## Las1l (Ribosomal biogenesis protein LAS1L), Mus musculus [A2BE28]

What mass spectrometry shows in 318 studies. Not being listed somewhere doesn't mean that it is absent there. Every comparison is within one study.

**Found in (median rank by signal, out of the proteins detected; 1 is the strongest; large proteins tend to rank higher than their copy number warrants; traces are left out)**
- activated CD4+ T cells — #630 of 4600 (2 studies, 560 to 700)
- gastruloids — #710 of 5000 (1 study)
- marginal zone B cells — #790 of 4900 (1 study)
- splenic marginal zone B cells — #790 of 4900 (1 study)
- primary neurons — #1200 of 9200 (1 study)
- KP-1 cells — #740 of 3600 (1 study)
- MIN6 cells — #1100 of 8300 (1 study)
- mini-oocytes — #1000 of 6000 (1 study)
- anterior presomitic mesoderm — #1200 of 7500 (1 study)
- somites — #1200 of 7500 (1 study)
- γδT17 cells — #1100 of 6100 (1 study)
- embryo head — #1300 of 7400 (1 study)
- IMG microglial cells — #1300 of 7700 (2 studies)
- activated B cells — #1400 of 7800 (2 studies, 1300 to 1500)
- posterior presomitic mesoderm — #1400 of 7400 (1 study)
- LLC cells — #1200 of 5500 (1 study)
- forebrain excitatory neurons — #1100 of 4700 (1 study)
- spermatogonia — #1300 of 5900 (2 studies, 1000 to 1600)
- hepatoma cells — #1600 of 8600 (1 study)
- lymph node T cells — #1400 of 7000 (1 study)
- ML-1 cells — #1400 of 7000 (1 study)
- embryo — #1300 of 5400 (2 studies, 1100 to 1500)
- embryonic stem cells — #1200 of 4900 (26 studies, middle half 990 to 1700)
- neural stem cells — #1400 of 6000 (2 studies, 920 to 1800)
- BV-2 cells — #1400 of 6200 (3 studies, 1200 to 2800)
- head — #1400 of 5800 (1 study)
- KPK cells — #1100 of 3700 (1 study)
- Th2 cells — #1600 of 7200 (2 studies, 1400 to 1900)
- blastocyst — #1300 of 4300 (4 studies, 1200 to 2200)
- B cells — #1600 of 6800 (2 studies, 780 to 2400)
- primary myoblasts — #1400 of 5000 (2 studies, 1300 to 1500)
- N9 microglia — #1600 of 6300 (1 study)
- blood progenitor cells — #1900 of 8300 (1 study)
- C2C12 cells — #1600 of 6100 (2 studies)
- cytotoxic T cells — #1700 of 6600 (5 studies, 1500 to 2100)
- muscle satellite cells — #1100 of 2700 (1 study)
- B16-F10 cells — #1900 of 7400 (1 study)
- fibroblasts — #1900 of 6400 (2 studies, 1700 to 2000)
- CGR8 cells — #1800 of 6000 (1 study)
- T-cell blasts — #1600 of 4100 (1 study)
- colon epithelium (Mus musculus with Citrobacter rodentium) — #1900 of 6300 (1 study)
- Th17 cells — #1700 of 4600 (2 studies, 1300 to 2000)
- CD8+ T cells — #2000 of 6700 (11 studies, middle half 1800 to 2400)
- muscle stem cells — #2100 of 6900 (1 study)
- pluripotent stem cells — #2100 of 7000 (1 study)
- pre-B cells — #1400 of 3100 (1 study)
- hematopoietic progenitor cells — #2200 of 6600 (1 study)
- activated splenocytes — #1900 of 5000 (1 study)
- immortalized macrophages — #1900 of 4900 (1 study)
- MH22a cells — #2100 of 6300 (1 study)
- naive CD8+ T cells — #1900 of 4700 (2 studies, 1800 to 2000)
- spleen B cells — #2100 of 5900 (2 studies, 1900 to 2300)
- full-grown oocytes — #1800 of 4200 (1 study)
- J774A.1 cells — #2100 of 5900 (1 study)
- embryonic fibroblasts — #2200 of 6400 (18 studies, middle half 1600 to 2600)
- preCFU-E bone marrow progenitors — #1800 of 4400 (1 study)
- pancreatic epithelial cells — #2000 of 5400 (1 study)
- kidney medullary cells — #1800 of 4200 (1 study)
- immortalized bone marrow-derived macrophages — #2000 of 5100 (3 studies, 1700 to 2100)
- morula — #1900 of 4300 (2 studies, 1500 to 2200)
- CD4+ T cells — #2400 of 7100 (7 studies, 2100 to 3500)
- cortical neurons (Mus musculus with West Nile virus) — #2000 of 4800 (1 study)
- mIMCD-3 cells — #2000 of 5100 (2 studies, 2000 to 2100)
- NSC-34 cells — #2300 of 6300 (1 study)
- Neuro-2a cells — #2400 of 6900 (3 studies, 1900 to 2700)
- Y1 cells — #1700 of 3400 (1 study)
- preMegE bone marrow progenitors — #1900 of 4200 (1 study)
- LM3 cells — #2300 of 5800 (1 study)
- Ba/F3 cells — #2100 of 4900 (3 studies, 1700 to 2400)
- spinal cord stem cell cultures — #2100 of 4900 (1 study)
- bone marrow-derived macrophages — #2400 of 6300 (5 studies, 1100 to 4200)
- MEF cells — #2200 of 5100 (1 study)
- intestinal epithelial cells — #2600 of 7300 (1 study)
- thymus — #2700 of 7900 (2 studies, 2500 to 3000)
- AML cells — #2300 of 5600 (1 study)
- Hepa 1-6 cells — #2500 of 6100 (2 studies, 1900 to 3000)
- pancreatic cancer cells — #2700 of 7100 (1 study)
- neocortex — #2300 of 5100 (1 study)
- B16 cells — #2400 of 5600 (1 study)
- RAW264.7 cells (Mus musculus with Streptococcus suis) — #1700 of 2800 (1 study)
- intestinal organoids — #2400 of 5300 (2 studies, 1900 to 2800)
- tail tendon — #1600 of 2300 (1 study)
- inhibitory forebrain neurons — #2000 of 3800 (1 study)
- T cells — #2600 of 6100 (3 studies, 2200 to 2700)
- spleen T cells — #1900 of 3300 (1 study)
- reprogrammed hepatocytes — #2000 of 3800 (1 study)
- iKras PDAC cells — #2400 of 5100 (1 study)
- spinal cord macrophages — #3100 of 8400 (1 study)
- bEnd.3 cells — #2400 of 5300 (2 studies, 2100 to 2800)
- NIH-3T3 cells — #2600 of 5800 (4 studies, 2100 to 2600)
- mammary tumor cells — #1800 of 2700 (1 study)
- Hoxb8-FL cells — #1700 of 2600 (1 study)
- colon epithelial cells — #2800 of 6800 (3 studies, 2100 to 3500)
- microglia — #2800 of 6700 (6 studies, 1500 to 3600)
- lung fibroblasts — #2900 of 7100 (1 study)
- brain endothelial cells — #2800 of 6400 (2 studies, 1800 to 3800)
- AML12 cells — #2700 of 5800 (2 studies, 2500 to 3000)
- blood myeloid cells — #2800 of 6000 (1 study)
- bone marrow inflammatory monocytes — #2900 of 6700 (1 study)
- cortical neurons — #2700 of 5800 (6 studies, 2000 to 3400)
- Pfa1 cells — #2300 of 4100 (1 study)
- naive CD4+ T cells — #2400 of 4500 (1 study)
- bone marrow pro/pre-B cells — #2400 of 4200 (1 study)
- lung adenocarcinoma cells — #2700 of 5500 (1 study)
- MutuDC cells — #3000 of 6400 (1 study)
- cardiac outflow tract — #2900 of 6200 (1 study)
- BMA3.1A7 cells — #2800 of 5500 (1 study)
- RAW264.7 cells — #2700 of 5300 (3 studies, 2400 to 2700)
- pancreatic cancer organoids — #2700 of 5100 (1 study)
- glomeruli — #3800 of 9700 (1 study)
- cortical astrocytes — #3100 of 6500 (1 study)
- CLU177 cells — #2500 of 4100 (1 study)
- spleen — #3500 of 8100 (7 studies, 3100 to 4400)
- small cell lung cancer cells — #3000 of 5700 (1 study)
- lineage-negative bone marrow cells — #2500 of 4000 (1 study)
- podocytes — #3400 of 7400 (1 study)
- spermatocytes — #3400 of 7000 (1 study)
- splenic red pulp macrophages — #3200 of 6400 (1 study)
- ovary — #3400 of 6900 (2 studies, 3100 to 3600)
- tenocytes — #3200 of 6200 (1 study)
- jejunum — #3000 of 5400 (3 studies, 2500 to 4700)
- pancreatic islets — #3800 of 8500 (2 studies, 3300 to 4300)
- retina — #3500 of 7300 (3 studies, 2200 to 4800)
- adipose tissue — #3300 of 6500 (1 study)
- bone marrow — #3600 of 7600 (2 studies, 3200 to 4000)
- MII oocytes — #3000 of 5200 (2 studies, 2500 to 3500)
- macrophages — #3000 of 5500 (2 studies, 2700 to 3400)
- skin fibroblasts — #3000 of 5400 (1 study)
- Hoxb8 progenitor cells — #2900 of 4800 (1 study)
- astrocytes — #3400 of 6800 (2 studies, 3100 to 3700)
- ileum — #3300 of 6100 (1 study)
- preosteoclasts — #3100 of 5600 (1 study)
- hepatocytes — #3600 of 7100 (2 studies, 3100 to 4100)
- cancer-associated fibroblasts — #3200 of 5500 (1 study)
- natural killer cells — #2900 of 4600 (2 studies, 2700 to 3100)
- testis — #4000 of 8400 (3 studies, 2900 to 5200)
- hippocampus — #3800 of 7500 (4 studies, 3600 to 5000)
- heart left ventricle — #3100 of 5000 (1 study)
- distal colon — #3400 of 6000 (1 study)
- cultured microglia — #3700 of 7000 (1 study)
- epididymal white adipose tissue — #3000 of 4400 (1 study)
- GT1-7 cells — #2900 of 4200 (1 study)
- dorsal root ganglion — #4000 of 7900 (3 studies, 3600 to 4000)
- brain — #4000 of 7700 (6 studies, 2300 to 5500)
- spinal cord neural stem cells — #3300 of 5400 (1 study)
- colon — #4300 of 8800 (3 studies, 4300 to 5100)
- paw skin — #3800 of 6900 (2 studies, 3700 to 4000)
- proximal colon — #3600 of 5900 (1 study)
- striatum — #4400 of 8800 (1 study)
- lung — #4300 of 8400 (5 studies, 3700 to 5400)
- calvarial osteoblasts — #3300 of 4800 (1 study)
- heart — #3900 of 6800 (2 studies, 3500 to 4400)
- cardiomyocytes — #3600 of 5500 (1 study)
- E0771 cells — #3700 of 6000 (1 study)
- lung tumor — #3600 of 5500 (1 study)
- liver — #4100 of 7000 (19 studies, middle half 3700 to 4600)
- small intestine — #4100 of 6900 (1 study)
- hippocampal neurons — #4300 of 7300 (2 studies, 3500 to 5000)
- stomach — #4400 of 7700 (2 studies, 4400 to 4500)
- peritoneal macrophages — #4200 of 6800 (1 study)
- kidney glomerulus — #4800 of 8800 (1 study)
- cerebral cortex — #4800 of 8600 (1 study)
- kidney — #4600 of 7400 (5 studies, 2700 to 5300)
- cerebellum — #4400 of 6900 (1 study)
- brown adipose tissue — #4500 of 7000 (2 studies, 3600 to 5500)
- thoracic aorta — #4800 of 7900 (1 study)
- forearm bone — #4400 of 6400 (1 study)
- gonadal adipose tissue — #4400 of 6400 (1 study)
- mast cells — #4500 of 6600 (1 study)
- large intestine — #4800 of 7300 (1 study)
- pancreas — #4900 of 7400 (2 studies, 4600 to 5200)
- gonadal white adipocytes — #5000 of 7600 (1 study)
- forebrain — #5000 of 7600 (1 study)
- intestine — #5200 of 7800 (2 studies, 5100 to 5300)
- skeletal muscle — #5200 of 7500 (2 studies, 4400 to 6000)
- thalamus — #5700 of 8800 (1 study)
- visceral adipose tissue — #5800 of 8700 (1 study)
- subcutaneous adipose tissue — #6000 of 8700 (1 study)

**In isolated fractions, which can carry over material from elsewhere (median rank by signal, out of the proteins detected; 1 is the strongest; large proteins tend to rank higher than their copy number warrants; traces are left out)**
- C2C12 cells, nucleus — #120 of 5800 (1 study)
- embryonic stem cells, mitotic chromosomes — #230 of 3100 (1 study)
- early differentiated embryonic stem cells, chromatin — #310 of 4200 (1 study)
- epiblast stem cells, chromatin — #430 of 4000 (1 study)
- embryonic stem cells, chromatin — #520 of 3900 (4 studies, 290 to 780)
- pluripotent stem cells, chromatin — #660 of 5600 (1 study)
- embryonic stem cells, nuclear extract — #530 of 3200 (2 studies, 380 to 690)
- embryonic stem cells, nucleus — #680 of 4200 (3 studies, 470 to 770)
- embryonic stem cells, cytosol — #630 of 3300 (1 study)
- forebrain excitatory neurons, nucleus — #550 of 2100 (1 study)
- brain, pericentric heterochromatin — #660 of 2800 (1 study)
- brain, nucleus — #720 of 3100 (1 study)
- mesothelial cells, membranes — #1300 of 6000 (1 study)
- retina, membranes — #1100 of 4200 (1 study)
- pancreas, soluble fraction — #1100 of 4000 (1 study)
- stem cells, chromatin — #1200 of 4300 (1 study)
- bone marrow, cytoplasm — #2000 of 8000 (1 study)

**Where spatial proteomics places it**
- nucleus, non-chromatin — E14TG2a cells

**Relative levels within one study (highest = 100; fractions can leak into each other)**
- blastocyst 100, morula 80, 8-cell embryo 53, late 2-cell embryo 44, down to MII oocytes 34
- BV-2 cells 100, microglia 92, cultured microglia 45
- fractions of neural stem cells: nucleus 100, whole 60, cytosol 41
- fractions of 4T1 cells: small extracellular vesicles 100, blebbisomes 26, 2800 g pellet 19, large extracellular vesicles 16

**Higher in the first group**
- primary B cells from mouse lymph nodes, activated in culture; LPS + IL-4 stimulation vs naive: 2x (n=3)
- primary B cells from mouse lymph nodes; activated vs naive: 2.5x (n=3)
- CD19+ B cells sorted from lymph nodes of adult C57BL/6 mice; LPS and IL-4 (24 h) vs naive: 2x (n=3)
- B cells purified from lymph nodes of adult C57BL/6 mice; anti-CD40 + IL-4 (40 h) vs naive: 1.6x (n=3)
- B cells purified from lymph nodes of adult C57BL/6 mice; anti-IgM (40 h) vs naive: 2.1x (n=3)
- B cells purified from lymph nodes of adult C57BL/6 mice; anti-IgM + anti-CD40 (40 h) vs naive: 2.4x (n=3)
- B cells purified from lymph nodes of adult C57BL/6 mice; anti-IgM + anti-CD40 + IL-4 (40 h) vs naive: 2x (n=3)
- B cells purified from lymph nodes of adult C57BL/6 mice; anti-IgM + IL-4 (40 h) vs naive: 1.8x (n=3)
- blastocysts from C57BL/6J female x PWK/PhJ male mice, cultured in vitro from 8-cell embryos vs full-grown oocytes of C57BL/6J female mice; blastocyst vs full-grown oocyte: quantified only in Blastocyst (n=2)
- CD8+ T cells from wild-type mice; CD3/CD28 stimulation for 48 h vs not stimulated, Foxk1 knockout: 1.7x (n=4)
- mouse embryonic fibroblasts and early iPSC colonies during reprogramming with Yamanaka factors; CYLD-deficient vs wild-type, day 3 of reprogramming: 1.6x (n=3)
- mouse embryonic fibroblasts and early iPSC colonies during reprogramming with Yamanaka factors; CYLD-deficient vs wild-type, day 4 of reprogramming: 1.8x (n=3)
- leukemia stem cell-enriched GFP+Kit+ bone marrow cells from mice transplanted with LSK cells transduced with an oncogene; AML1-ETO-driven vs MLL-AF9-driven leukemia: 1.6x (n=4)
- oocyte-like cells (mini-oocytes) induced in culture from mouse embryonic stem cells vs fully grown oocytes collected from ovaries of mice; 4F mini-oocytes (day 21) vs in vivo fully grown oocytes: 3.1x (n=3)
- oocyte-like cells (mini-oocytes) induced in culture from mouse embryonic stem cells vs fully grown oocytes collected from ovaries of mice; 8F mini-oocytes (day 21) vs in vivo fully grown oocytes: 2.8x (n=3)
- naive CD4+ T cells purified from spleens of mice; 24 h activation with anti-CD3/CD28 vs resting, young mice: 2.8x (n=3)

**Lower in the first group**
- brain of C57BL/6J mice; 4 weeks vs 1 week of age: 1.7x (n=9)
- chromatin purified by SPACE from 46C mouse embryonic stem cells; 2i + LIF medium vs serum + LIF medium: 1.7x (n=2)
- hearts of adult C57BL/6J mice; Alpk3 W1538X mutant (control AAV9) vs wild type: 1.8x (n=5)
- NP-40 soluble fraction of left ventricles of 14-17 week old mice; Rbm20 P635L knock-in vs wild type: 1.3x (n=6)
- mini-gut organoids grown from mouse Lgr5+ intestinal stem cells in Matrigel; differentiated enterocyte-like state (Wnt inhibition with IWP-2) vs crypt-like state (Wnt stimulation with CHIR99021): 1.6x (n=3)
- mini-gut organoids grown in Matrigel from mouse Lgr5+ intestinal stem cells; differentiated (Wnt inhibition, IWP-2) vs crypt-like (Wnt stimulation, CHIR99021): 1.7x (n=3)
- kidney of C57BL/6J mice; 4 weeks vs 1 week of age: 2x (n=10)
- Slc33a1 knockout KPK mouse lung cancer cells; Slc33a1 knockout with empty vector vs Slc33a1 cDNA add-back: 1.4x (n=3)
- cultured primary mouse mast cells; IL-4 vs untreated: 1.8x (n=4)
- cultured primary mouse mast cells; IgE and IL-4 vs untreated: 2.4x (n=4)
- cultured primary mouse mast cells; IL-4 and IL-33 vs untreated: 1.8x (n=4)
- cultured primary mouse mast cells; IgE, IL-4 and IL-33 vs untreated: 2x (n=4)
- oocytes isolated from mouse ovaries; postnatal day 15 vs day 10: 1.9x (n=6)
- visceral white adipose tissue of adult male C57BL/6 mice; high-fat diet vs control diet: 2.7x (n=6)

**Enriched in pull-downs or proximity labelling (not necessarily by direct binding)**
- anti-FLAG pull-downs from nuclear lysates of mouse embryonic stem cells; Smarca5-FLAG pull-down vs untagged wild-type control pull-down: 2.1x (n=3)
- anti-GFP pull-downs from nuclear extracts of mouse E14 embryonic stem cells; SPIC-GFP pull-down vs wild-type control pull-down, 2i inhibitors and LIF for 3 days: 17x (n=3)
- ChIP pull-downs of crosslinked chromatin from mouse R1E embryonic stem cells; TRF2 ChIP vs IgG ChIP: 7.2x (n=4)
- anti-FLAG pull-downs from nuclear extracts of mouse embryonic stem cells; Flag-SUZ12-L pull-down vs untagged Suz12 knockout: 16x (n=3)
- GFP-trap pull-downs from mouse embryonic stem cells carrying inducible TELS1-V5-GFP; TELS1-V5-GFP induced pull-down vs uninduced control pull-down: 27x (n=2)
- anti-FLAG pull-downs from nuclear extracts of mouse P19 cells expressing Trnp1; FLAG-Trnp1 pull-down vs untagged Trnp1 control: 3.1x (n=3)
- immunoprecipitates from nuclear extracts of mouse testis; anti-PRDM9 antibody IP vs rabbit serum mock IP: 12x (n=3)

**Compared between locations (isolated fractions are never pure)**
- Mus musculus; brain capillary fraction vs whole brain lysate: 1.5x higher (n=4)
- Mus musculus; dorsal spinal cord vs dorsal root ganglia: 2.4x lower (n=6)
- Mus musculus; villi vs crypts, both pair-fed: 1.5x lower (n=7)
- mouse neural stem cells; nucleus vs whole cell input: 1.6x higher (n=4)
- mouse neural stem cells; nucleus vs cytosol: 2.1x higher (n=4)
- Mus musculus T-cell blasts; TIS vs parental cell lysate: 2.2x lower (n=3)

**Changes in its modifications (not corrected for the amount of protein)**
- S12 phosphorylation (A2BE28): mouse NIH3T3 cell clones stably expressing human Erk1; day 3 vs day 1 after plating, wild-type Erk1: 3.1x lower (n=3)
- S20 phosphorylation (A2BE28): hippocampus of adult male C57BL/6N mice; pilocarpine-induced status epilepticus vs mock treatment, both 24 h after, diazepam given to both: 1.4x higher (n=4)
- S238 phosphorylation (A2BE28): mouse Ba/F3 pro-B cells expressing JAK2 V617F; Ybx1 shRNA knockdown vs non-targeting shRNA: 1.6x lower (n=4)
- S537 phosphorylation (A2BE28): mouse Ba/F3 pro-B cells expressing JAK2; ruxolitinib and EPO vs EPO alone, wild-type JAK2: 2.4x higher (n=4)